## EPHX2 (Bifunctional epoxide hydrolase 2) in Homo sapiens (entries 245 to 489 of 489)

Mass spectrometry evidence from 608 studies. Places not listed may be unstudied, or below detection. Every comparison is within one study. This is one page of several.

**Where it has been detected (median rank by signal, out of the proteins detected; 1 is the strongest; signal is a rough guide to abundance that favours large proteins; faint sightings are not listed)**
temporal cortex; rank 3000 of 4800 (2 studies, 2900 to 3000)
KM12SM cells; rank 3500 of 6700 (1 study)
iPSC-derived cardiomyocytes; rank 3500 of 6400 (4 studies, 1400 to 4200)
cardiac organoids; rank 3500 of 6600 (1 study)
A549 cells (Homo sapiens with Severe acute respiratory syndrome coronavirus 2); rank 3400 of 6000 (2 studies, 2900 to 3800)
iPSC-derived cardioids; rank 3000 of 4600 (1 study)
U2OS cells; rank 3800 of 7300 (6 studies, 2600 to 6300)
MCF7 and T47D cells; rank 3900 of 7400 (1 study)
enteroids; rank 3600 of 6300 (1 study)
head and neck squamous cell carcinoma tumor; rank 4300 of 9200 (1 study)
NCI-H2030 cells; rank 3400 of 5600 (2 studies, 2600 to 4100)
intestinal epithelial cell monolayers; rank 3300 of 5500 (1 study)
cerebral cortex; rank 3400 of 5600 (3 studies, 3200 to 3500)
A549 cells (Homo sapiens with Influenza A virus); rank 4300 of 8800 (2 studies, 3900 to 4700)
peripheral blood mononuclear cells; rank 3500 of 6100 (4 studies, 2600 to 4100)
SK-N-BE(2) cells; rank 3700 of 6600 (2 studies, 3200 to 4200)
MEG-01 cells; rank 3900 of 7300 (2 studies, 3400 to 4500)
CD4+ T cells; rank 4000 of 7700 (3 studies, 1600 to 5100)
CA1 region of hippocampus; rank 3400 of 5300 (1 study)
LNCaP AI cells; rank 3800 of 6700 (1 study)
NCI-H660 cells; rank 4500 of 9500 (1 study)
induced neurons; rank 4100 of 7600 (3 studies, 3300 to 5500)
ARPE-19 cells; rank 4300 of 8300 (1 study)
gastric cancer cell lines; rank 4100 of 7500 (1 study)
perirhinal cortex; rank 3300 of 4900 (1 study)
SK-N-BE(2) cells (Homo sapiens with Human alphaherpesvirus 3); rank 3600 of 5600 (1 study)
SCaBER cells; rank 3500 of 5400 (1 study)
MFM223 and MDA-MB-231 cells; rank 4000 of 6900 (1 study)
SH-SY5Y cells; rank 4400 of 8100 (8 studies, middle half 3700 to 4900)
lymphoma cell lines; rank 4600 of 9100 (1 study)
cervical squamous cell carcinoma cells; rank 3900 of 6300 (1 study)
embryoid bodies; rank 4800 of 9500 (1 study)
iPSC-derived neural cells; rank 4500 of 8300 (1 study)
HMy2.C1R cells; rank 4300 of 7700 (1 study)
MCF-7 cells; rank 4200 of 7100 (4 studies, 3800 to 5300)
A-498 cells; rank 4300 of 7400 (1 study)
blastocyst; rank 3800 of 5800 (1 study)
iPS cells; rank 4200 of 7100 (2 studies, 3000 to 5500)
JeKo-1 cells; rank 3800 of 5500 (1 study)
DU145 cells; rank 4000 of 6200 (2 studies, 3900 to 4100)
HEK293T cells; rank 4400 of 7300 (11 studies, middle half 4100 to 4700)
MEL202 R625G-DEG cells; rank 4500 of 7900 (1 study)
SUM159PT cells; rank 4100 of 6400 (1 study)
HaCaT cells; rank 4700 of 8400 (3 studies, 1900 to 5400)
SK-BR-3 cells; rank 3900 of 5600 (1 study)
KM12L4a cells; rank 3900 of 5600 (1 study)
iPSC-derived myoblasts; rank 3900 of 5700 (1 study)
lentoid bodies; rank 4900 of 8700 (1 study)
MCF10A cells; rank 4500 of 7300 (2 studies, 4400 to 4500)
NALM-6 cells; rank 4800 of 8100 (1 study)
iPSC-derived cardiac cells; rank 4400 of 6800 (1 study)
CD34+ hematopoietic stem/progenitor cells; rank 4500 of 7000 (1 study)
urothelial cells; rank 4600 of 7500 (1 study)
renal proximal tubular epithelial cells (Homo sapiens with BK polyomavirus); rank 4700 of 7500 (1 study)
induced pluripotent stem cells; rank 4900 of 7800 (9 studies, middle half 4200 to 5100)
proximal tubular epithelial cells; rank 4400 of 6400 (1 study)
urothelial cells (Homo sapiens with BK polyomavirus); rank 4800 of 7500 (1 study)
renal proximal tubular epithelial cells; rank 4900 of 7500 (1 study)
iPSC-derived neurons; rank 5100 of 8100 (3 studies, 3300 to 5600)
OVCAR-3 cells; rank 5300 of 8700 (2 studies, 4500 to 6100)
HEK293 cells; rank 5000 of 7700 (5 studies, 2800 to 6000)
N/TERT-1 keratinocytes; rank 4800 of 6900 (1 study)
iPSC-derived dopaminergic neurons; rank 5400 of 8800 (1 study)
MV4-11 cells; rank 5400 of 8400 (2 studies, 4300 to 6400)
Flp-In 293 cells; rank 5300 of 7700 (1 study)
LP-1 cells; rank 5500 of 8100 (1 study)
OPM-2 cells; rank 5600 of 8100 (1 study)
HT-29 cells; rank 5700 of 8300 (2 studies, 5200 to 6200)
KCNR cells; rank 5900 of 8700 (1 study)
Flp-In T-REx 293 cells; rank 5800 of 8300 (1 study)
1321N1 cells; rank 6700 of 11000 (1 study)
SK-MEL-28 cells; rank 7200 of 11000 (1 study)
MDA-MB-468 cells; rank 7500 of 11000 (1 study)

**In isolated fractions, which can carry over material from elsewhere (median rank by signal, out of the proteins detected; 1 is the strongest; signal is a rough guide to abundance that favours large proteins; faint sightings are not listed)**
seminal plasma, extracellular vesicles; rank 110 of 2200 (1 study)
lens, urea-insoluble fraction; rank 97 of 400 (1 study)
liver, mitochondria; rank 110 of 480 (1 study)
retinal pigment epithelium, mitochondria-enriched fraction; rank 340 of 4100 (1 study)
liver, low-speed pellet; rank 370 of 3600 (1 study)
urine, extracellular vesicles; rank 270 of 1700 (3 studies, 200 to 400)
primary hepatocytes, culture medium; rank 200 of 870 (1 study)
blood serum, depleted of abundant proteins; rank 270 of 1200 (1 study)
liver, S9 fraction; rank 230 of 850 (1 study)
liver, RIPA-soluble fraction; rank 390 of 2200 (1 study)
amniotic fluid, extracellular vesicles; rank 640 of 4100 (2 studies, 630 to 650)
LNCaP cells, extracellular vesicles; rank 630 of 3800 (1 study)
retina, extracellular vesicles; rank 380 of 1300 (1 study)
liver, microsomes; rank 670 of 3800 (1 study)
retina, lysis buffer extract; rank 830 of 4400 (1 study)
Jurkat cells, extracellular vesicles; rank 970 of 4600 (1 study)
retina, RIPA buffer extract; rank 1200 of 4600 (1 study)
spinal cord, synaptoneurosomes; rank 1400 of 5500 (1 study)

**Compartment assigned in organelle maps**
endoplasmic reticulum (UniProt gives cytoplasm and peroxisome); A549 cells
cytoplasm; liver
peroxisome; HEK293 cells
cytosol; iPSC-CMs

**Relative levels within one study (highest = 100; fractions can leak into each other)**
prostate cancer cell lines 100, large intestine cancer cell lines 79, liver cancer cell lines 72, biliary tract cancer cell lines 54, down to urinary tract cancer cells 17
SK-BR-3 cells 100, HCC1937 cells 85, HCC1569 cells 85, LCC2 cells 43, down to HCC1954 cells 24
T47D cells 100, MDA-MB-157 cells 37, HCC38 cells 31, CAL-51 cells 17, down to HCC1419 cells 10
HCC2157 cells 100, HCC1937 cells 72, MDA-MB-453 cells 52, SUM185PE cells 41, down to BT-549 cells 24
hepatocytes 100, Kupffer cells 1, hepatic stellate cells 1
embryoid bodies 100, embryonic stem cells 63, foreskin fibroblasts 58
Jurkat cells 100, PF-382 cells 97, MOLT-3 cells 75, A3 cells 73, down to MHH-CALL-4 cells 4
COR-L24 cells 100, KYSE-270 cells 54, TT cells 43, SU.86.86 cells 1
HCT116 cells 100, HEK293T cells 48, U2OS cells 37, RPE1 cells 8
PLC/PRF/5 cells 100, Huh7 cells 85, HepG2 cells 81, HuH-6 cells 63, down to SNU-182 cells 3
Jurkat cells 100, A431 cells 77, K562 cells 73, NCI-H2030 cells 28, down to MCF7 cells 9
AsPC-1 cells 100, MIA PaCa-2 cells 25, SW1990 cells 13, Panc 10.05 cells 6, down to PANC-1 cells 5
LNCaP cells 100, Jurkat cells 46, K562 cells 38, HepG2 cells 22, down to GAMG cells 1
PLC/PRF/5 cells 100, Huh7 cells 85, HepG2 cells 81, Huh-6 cells 63, down to PH5CH-LTm cells 1
fractions of neural stem cells: cytosol 100, whole 88, nucleus 36
K562 cells 100, MOLM-16 cells 32, NOMO-1 cells 3

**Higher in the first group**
22Rv1 prostate cancer cells vs benign RWPE-1 cells, both in MEM, in human 22Rv1 prostate cancer cells vs human RWPE-1 benign prostate epithelial cells: 14x (n=3)
vemurafenib (24 h) vs untreated, in human A375 melanoma cells: 1.5x (n=3)
bleomycin (60 ug/mL, 72 h) vs DMSO control, in human A549 lung adenocarcinoma cells: 1.7x (n=5)
dexamethasone (1 µM, 48 h) vs untreated, in human A549 lung adenocarcinoma cells: 1.6x (n=4)
SARS-CoV-2 infection (24 h) vs mock, in human Calu-3 cells: 1.3x (n=3)
day 25 vs day 0 of differentiation, in human cerebral organoids derived from stem cells: 1.6x (n=4)
day 43 vs day 0 of differentiation, in human cerebral organoids derived from stem cells: 1.7x (n=4)
day 70 vs day 0 of differentiation, in human cerebral organoids derived from stem cells: 1.8x (n=4)
day 120 vs day 0 of differentiation, in human cerebral organoids derived from stem cells: 1.9x (n=4)
differentiated cells vs stem cells, in differentiated epithelial cells of human colon organoids grown in vitro vs stem cells of human colon organoids grown in vitro: 1.7x (n=3)
rosiglitazone vs solvent control, in adipocytes differentiated in culture from stromal vascular fraction cells of human subcutaneous adipose tissue: 5.7x (n=7)
embryoid body differentiation vs undifferentiated stem cells, in embryoid bodies differentiated from human H9 embryonic stem cells vs human H9 embryonic stem cells: 1.5x (n=3)
Barrett's esophagus vs normal esophagus, in esophageal biopsies from humans: 4.1x (n=5)
cerebral amyloid angiopathy vs non-demented controls (Braak 0-3), in frontal cortex tissue homogenates from human donors: 1.8x (n=5)
ATP5F1B knockout vs wild type, in human HEK293 cells: 1.7x (n=3)
chronic heat stress 39 °C for 4 days vs 37 °C, Hsp90α knockout, in human HEK293T cells: 1.9x (n=3)
chronic heat stress 39 °C for 4 days vs 37 °C, Hsp90β knockout, in human HEK293T cells: 1.9x (n=3)
day 4 vs day 0 of neuronal differentiation, in H9 human embryonic stem cells differentiating into induced neurons by NGN2 induction: 1.5x (n=2)
day 6 vs day 0 of neuronal differentiation, in H9 human embryonic stem cells differentiating into induced neurons by NGN2 induction: 1.6x (n=2)
day 8 vs day 0 of neuronal differentiation, in H9 human embryonic stem cells differentiating into induced neurons by NGN2 induction: 1.7x (n=2)
day 10 vs day 0 of neuronal differentiation, in H9 human embryonic stem cells differentiating into induced neurons by NGN2 induction: 1.5x (n=2)
day 12 vs day 0 of neuronal differentiation, in H9 human embryonic stem cells differentiating into induced neurons by NGN2 induction: 1.8x (n=2)
ATG12 knockout vs wild type, in human H9 embryonic stem cell-derived induced neurons at day 20 of differentiation: 1.4x (n=4)
day 7 of neuronal induction vs undifferentiated iPSCs, in human iPSC-derived cells carrying doxycycline-inducible NGN2, cultured feeder-free: 2.4x (n=3)
day 14 of neuronal induction vs undifferentiated iPSCs, in human iPSC-derived cells carrying doxycycline-inducible NGN2, cultured feeder-free: 2.2x (n=3)
iPSC 201B7 vs parental dermal fibroblasts, in human induced pluripotent stem cells 201B7 vs human dermal fibroblasts HDF1388 in culture: quantified only in iPSC (n=3)
day 60 vs day 5 of maturation, wild type, in human iPSC-derived cardiomyocytes: 3.1x (n=3)
passage 0 vs day 17 of differentiation, in human induced pluripotent stem cells differentiated into keratinocytes in culture: 1.9x (n=5)
day 11 of differentiation vs day 0 iPSCs, in human Ff-I01 iPSCs differentiated into hepatocyte-like cells in 2D culture: 1.9x (n=3)
day 13 of differentiation vs day 0 iPSCs, in human Ff-I01 iPSCs differentiated into hepatocyte-like cells in 2D culture: 4.1x (n=3)
day 17 of differentiation vs day 0 iPSCs, in human Ff-I01 iPSCs differentiated into hepatocyte-like cells in 2D culture: 4.8x (n=2)
day 21 of differentiation vs day 0 iPSCs, in human Ff-I01 iPSCs differentiated into hepatocyte-like cells in 2D culture: 4.2x (n=3)
basal-out suspension culture vs Matrigel culture, both in differentiation medium for 6 days, in human jejunal enteroids derived from adult stem cells: 7.1x (n=4)
apical-out suspension culture vs Matrigel culture, both in differentiation medium for 6 days, in human jejunal enteroids derived from adult stem cells: 18x (n=4)
PMA vs untreated, in SNORD127-inactivated cells, in human K562 cells with SNORD127 gene inactivated: 2.2x (n=3)
PMA vs untreated, in SNORD98-inactivated cells, in human K562 cells with SNORD98 gene inactivated: 1.5x (n=4)
ATP6V1E1 knockdown vs non-targeting control, in lysosomes isolated by Lyso-IP from human K562 CRISPRi cells (total lysosomal extract): 1.4x (n=3)
hepatocellular carcinoma vs intrahepatic cholangiocarcinoma on normal liver, in fresh-frozen tumour tissue from patients with liver or bile duct cancers: 5.8x (n=6)
MALAT1 knockdown vs negative control, in human LM3 hepatocellular carcinoma cells: quantified only in MALAT1 knockdown (n=3)
apalutamide-resistant vs parental, in human LNCaP prostate cancer cells grown as 3D organoids in matrix: quantified only in Apalutamide-resistant 3D (n=4)
LNCaP prostate cancer cells vs benign RWPE-1 cells, both in MEM, in human LNCaP prostate cancer cells vs human RWPE-1 benign prostate epithelial cells: 15x (n=3)
10 nM R1881 vs ethanol vehicle, in human LNCaP cells grown in charcoal-stripped serum medium: 2x (n=3)
day 15 of differentiation vs day 0, wild type, in human LUHMES cells differentiated towards neurons in culture: quantified only in WT day 15 (n=3)
co-culture with neural progenitor cells vs spheroids alone, in human MCF-7 breast cancer cells FACS-sorted from 3D spheroids: 1.5x (n=4)
doxycycline-induced CDS2 knockout vs DMSO vehicle, in human MP41 uveal melanoma cells expressing Cas9 with a doxycycline-inducible CDS2 sgRNA: 1.3x (n=3)
RMC-7977 (168 h) vs DMSO, in human PANC-1 pancreatic cancer cells: 2.3x (n=3)
sotorasib (3 days) vs DMSO, in human pancreatic ductal adenocarcinoma cells: 1.6x (n=3)
sotorasib (5 days) vs DMSO, in human pancreatic ductal adenocarcinoma cells: 1.6x (n=3)
JWJ-01-306 (5 days) vs DMSO, in human pancreatic ductal adenocarcinoma cells: 1.5x (n=3)
day 59 duct-like organoids vs day 13 pancreatic progenitors, in pancreatic cells differentiated in vitro from human embryonic stem cell line HUES8: 4.4x (n=3)
500 nM brequinar (24 h) vs DMSO, in human PaTu-8988T pancreatic cancer cells: 1.3x (n=3)
5 uM brequinar (24 h) vs DMSO, in human PaTu-8988T pancreatic cancer cells: 2.2x (n=3)
long-term zinc treatment vs untreated, in human PC-3 prostate cancer cells: 1.9x (n=3)
PC3 prostate cancer cells vs benign RWPE-1 cells, both in MEM, in human PC3 prostate cancer cells vs human RWPE-1 benign prostate epithelial cells: 6.6x (n=3)
differentiated vs undifferentiated, wild type, in human SH-SY5Y neuroblastoma cells: 2x (n=3)
differentiation for 10 days vs undifferentiated, wild type, in human SH-SY5Y neuroblastoma cells: 2.4x (n=3)
semantic dementia vs non-demented controls, in laser-microdissected grey matter of temporal cortex from human post-mortem brain: 2.2x (n=22)
2% DMSO vs N2B27 medium without DMSO, in human naive pluripotent stem cells differentiated in 2D culture toward trophectoderm: 2x
etoposide-resistant WERI-ETOR vs parental WERI-RB1, in human WERI-RB1 retinoblastoma cells: 1.9x (n=5)

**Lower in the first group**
adrenocortical tumour vs normal adrenal tissue, in adrenal gland tissue from children: 1.9x (n=32)
term vs second trimester gestation, in extracellular vesicles isolated from human amniotic fluid: 5.6x (n=6)
ulcerative colitis affected area vs control, in ascending colon biopsies from pediatric patients: 2.7x (n=30)
colon tumour vs non-tumour mucosa, in extracellular vesicles isolated from the interstitium of human colon tissue: 1.8x (n=10)
primary colorectal cancer tumour vs normal colon tissue, in formalin-fixed paraffin-embedded tissue from colorectal cancer patients: 3.2x (n=16)
primary colorectal carcinoma vs normal adjacent mucosa, in colon tissue of patients with metastatic colorectal cancer: 3.5x (n=4)
colorectal cancer tumor vs adjacent normal tissue, in colon tissue from colorectal cancer patients: 2.3x (n=45)
colorectal cancer vs adenoma, in colorectal carcinoma tissue vs colorectal adenoma tissue: 2.4x (n=30)
colorectal adenocarcinoma vs matched benign colonic mucosa, in colorectal adenocarcinoma tissue of colorectal cancer patients vs colonic mucosa of colorectal cancer patients: 3.1x (n=15)
embryoid body differentiation vs undifferentiated stem cells, in embryoid bodies differentiated from human HS980 embryonic stem cells vs human HS980 embryonic stem cells: 1.5x (n=3)
toxic epidermal necrolysis vs healthy skin, in pan-cytokeratin-positive keratinocytes laser-microdissected from FFPE skin biopsies of people: 1.8x (n=5)
active eosinophilic esophagitis vs controls without active disease, in esophageal biopsies from people: 2.7x (n=15)
neoplastic parenchyma vs histologically healthy acinar parenchyma, in microdissected parenchymal regions of pancreas from pancreatic ductal adenocarcinoma patients: 6.6x (n=9)
invasive carcinoma vs FOXJ1-negative epithelium, in laser-microdissected epithelial cells from human fallopian tube lesions and high-grade serous carcinoma: 2.6x (n=6)
BRG1 knockout after 8 months vs early time point, in human HCT116 colorectal cancer cells: 1.6x (n=2)
14 days on 3D PDMS scaffolds vs day 0, in CD34-positive hematopoietic stem cells from mobilized peripheral blood of healthy donors, expanded in vitro: 2.4x (n=4)
high-dose deoxynivalenol vs DMSO vehicle, in differentiated human HepaRG hepatocyte-like cells: 1.6x (n=4)
HNF4A DNA-binding domain deletion vs wild type, at day 9, in hepatic progenitor cells (day 9 of differentiation) derived from human embryonic stem cells: 5.3x (n=4)
HNF4A SUMO consensus motif mutant (K365R, D367A) vs wild type, at day 9, in hepatic progenitor cells (day 9 of differentiation) derived from human embryonic stem cells: 1.6x (n=4)
ulcer edge vs paired non-involved tissue, in ileal biopsies from patients with Crohn's disease: 1.7x (n=8)
lesional vs non-lesional skin of psoriasis patients, in laser-microdissected inner epidermis (excluding stratum corneum) of human skin biopsies: 2.2x (n=8)
lesional psoriasis skin vs healthy control skin, in laser-microdissected inner epidermis (excluding stratum corneum) of human skin biopsies: 3x (n=8)
Crohn's disease vs healthy control, in intestinal biopsies (ileum or colon) from newly diagnosed, treatment-naive patients and healthy controls: 2.1x (n=67)
iPSC-derived endothelial cells (day 21) vs undifferentiated iPSCs, in human iPSC-derived endothelial cells vs human induced pluripotent stem cells: 4.1x (n=3)
day 28 of neuronal differentiation vs undifferentiated iPSCs, in human KOLF2.1J iPSCs differentiated into neurons in culture: 1.8x (n=5)
day 4 of differentiation vs day 0 iPSCs, in human Ff-I01 iPSCs differentiated into hepatocyte-like cells in 2D culture: 2.9x (n=2)
day 7 of differentiation vs day 0 iPSCs, in human Ff-I01 iPSCs differentiated into hepatocyte-like cells in 2D culture: 2.1x (n=3)
HSP90beta knockout vs empty vector, in human K562 cells: 1.7x (n=5)
chromophobe renal cell carcinoma tumour vs adjacent healthy kidney tissue, in adjacent non-tumour kidney tissue from patients with chromophobe renal cell carcinoma: 4x (n=10)
hepatocellular carcinoma tumor vs adjacent non-tumor tissue, in liver tissue from patients with hepatocellular carcinoma: 4.8x (n=124)
hepatocellular carcinoma tumor vs matched adjacent non-tumor tissue, in liver tissue of hepatocellular carcinoma patients: 2.6x (n=8)
lymphocyte-rich hepatocellular carcinoma vs adjacent normal tissue, in formalin-fixed paraffin-embedded liver tissue from patients with hepatocellular carcinoma: 3.2x (n=13)
hepatocellular carcinoma tumor vs adjacent non-tumorous liver, in immune cell-depleted cell pellets (tumor, hepatocyte and stromal cells) from liver tissue of patients with hepatocellular carcinoma: 3.4x (n=29)
severe alcohol-related hepatitis vs healthy liver, in RIPA-soluble protein fraction of human liver tissue: 3.5x (n=11)
alcohol-related cirrhosis vs healthy liver, in RIPA-soluble protein fraction of human liver tissue: 1.8x (n=11)
severe alcohol-related hepatitis vs alcohol-related cirrhosis, in RIPA-soluble protein fraction of human liver tissue: 2x (n=12)
severe alcohol-related hepatitis vs healthy liver, in RIPA-insoluble protein fraction of human liver tissue: 2.3x (n=11)
lung tumor vs normal tumor-adjacent tissue, in lung tissue of non-small cell lung cancer patients: 1.6x (n=25)
large cell carcinoma vs adenocarcinoma, in early-stage non-small cell lung cancer tumours: 1.3x (n=22)
large cell neuroendocrine carcinoma vs adenocarcinoma, in early-stage non-small cell lung cancer tumours: 1.7x (n=10)
long-term estrogen-deprived (LTED) vs parental, both serum-starved and unstimulated, in human MCF7 breast cancer cells: 2.2x (n=3)
long-term estrogen deprivation vs parental regular medium, in human MCF7 breast cancer cells: 1.9x (n=3)
YX968 (0.05 µM, 3 h) vs DMSO, in human MM1.S multiple myeloma cells: 3.8x (n=2)
acinar cell carcinoma vs normal, in formalin-fixed paraffin-embedded pancreas tissue from people: 6.2x (n=9)
pancreatoblastoma vs normal, in formalin-fixed paraffin-embedded pancreas tissue from people: 7.1x (n=9)
pancreatic ductal adenocarcinoma vs normal, in formalin-fixed paraffin-embedded pancreas tissue from people: 34x (n=9)
JNJ-64619178 plus indisulam (96 h) vs DMSO, in human PSN1 pancreatic cancer cells: 2.2x (n=8)
48 h after enzymatic dissociation vs undissociated monolayer, in human induced pluripotent stem cell-derived retinal pigment epithelium monolayers: 1.6x (n=3)
rosiglitazone vs DMSO (8 days), in in vitro differentiated human SGBS adipocytes: 1.7x (n=3)
10 µM TBBPA vs DMSO (8 days), in in vitro differentiated human SGBS adipocytes: 1.9x (n=4)
10 µM TCBPA vs DMSO (8 days), in in vitro differentiated human SGBS adipocytes: 1.9x (n=4)
lapatinib plus human serum vs lapatinib alone, in human SK-BR-3 breast cancer cells: 1.9x (n=2)
2 days after wounding vs 1 day after wounding, in full-thickness skin biopsies from leg wounds of healthy older adults: 1.4x (n=14)
7 days after wounding vs 1 day after wounding, in full-thickness skin biopsies from leg wounds of healthy older adults: 1.6x (n=14)
VZV infection (30 h) vs uninfected, in human SK-N-BE2 neuroblastoma cells: 1.6x (n=4)
day 60 vs day 40, in intact dorsal forebrain-enriched telencephalic organoids grown from human H9 embryonic stem cells: 1.4x (n=3)
TBXT-inhibiting DARPin D4 vs control DARPin E3_5, both with non-targeting sgRNA, in human UM-Chor1 chordoma cells expressing Cas9: 1.7x (n=3)
TBXT-inhibiting DARPin D4 vs control DARPin E3_5, both with IGFBP3 knockout, in human UM-Chor1 chordoma cells expressing Cas9: 1.6x (n=3)

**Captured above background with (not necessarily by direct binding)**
APEX2-ULK1 vs APEX2 alone, both with FIP200 siRNA, in APEX2 proximity-labelling streptavidin pull-downs from human HEK293 Flp-In T-REx cells: 2.7x (n=3)

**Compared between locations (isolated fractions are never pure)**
primary adipocytes vs stromal vascular fraction, in Homo sapiens: 3.9x higher (n=7)
density fraction 4 (endo-lysosomal-enriched EVs) vs fraction 1 (plasma membrane-enriched EVs), in extracellular vesicles isolated by density gradient from postmortem brain tissue of individuals with Alzheimer's disease: 2.1x lower (n=8)
density fraction 8 vs fraction 1, in extracellular vesicles isolated by density gradient from postmortem brain tissue of individuals with Alzheimer's disease: 1.9x lower (n=5)
MAIT cells vs non-MAIT CD3+ T cells, in FACS-sorted T cell populations from peripheral blood of healthy adult volunteers: 6x lower (n=3)
MAIT cells vs non-MAIT CD8+ T cells, in FACS-sorted T cell populations from peripheral blood of healthy adult volunteers: 4.7x lower (n=3)
nucleus vs cytosol, resting cells, in Homo sapiens CD4+ T cells: 5.9x lower (n=3)
membrane/organelle fraction vs cytosol, resting cells, in Homo sapiens CD4+ T cells: 3.4x lower (n=3)
HCT116 vs HCT15 cells, both with BSA vehicle, in Homo sapiens: 2.6x higher (n=6)
hepatic stellate cells vs hepatocytes, in Homo sapiens: 820x lower (n=3)
HUVECs vs iPSCs, in Homo sapiens: quantified only in iPSC (n=3)
nucleus vs whole cell input, in human neural stem cells: 2.4x lower (n=4)
nucleus vs cytosol, in human neural stem cells: 2.8x lower (n=4)
ductal organoids vs exocrine tissue, in Homo sapiens: 4.1x lower (n=2)
regulatory T cells vs conventional CD4+ T cells, in Homo sapiens: 5.3x lower (n=3)
whole adipose tissue vs stromal vascular fraction, in Homo sapiens: 2.5x higher (n=7)

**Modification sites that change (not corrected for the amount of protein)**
S370 phosphorylation (P34913): 10% serum (10 min) vs untreated, in human DLD-1 cells: 2.2x higher (n=4)